Sus scrofa PTK2B, Non-specific protein-tyrosine kinase

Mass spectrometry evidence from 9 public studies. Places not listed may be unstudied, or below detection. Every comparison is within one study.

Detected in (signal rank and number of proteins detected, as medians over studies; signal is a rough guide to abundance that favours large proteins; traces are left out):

• caudate nucleus; #460 of 5100 (1 study)
• cerebral cortex; #830 of 4600 (1 study)
• artery; #770 of 2100 (1 study)
• peripheral blood mononuclear cells; #1000 of 2800 (1 study)
• pancreatic ductal organoids; #2200 of 8300 (1 study)
• lung; #1700 of 4600 (1 study)
• jejunum; #1600 of 3500 (1 study)
• proximal colon; #1700 of 3500 (1 study)
• anterior pituitary cells; #2400 of 6400 (1 study)
• endometrium; #3200 of 5100 (1 study)
• pituitary gland; #3900 of 6400 (1 study)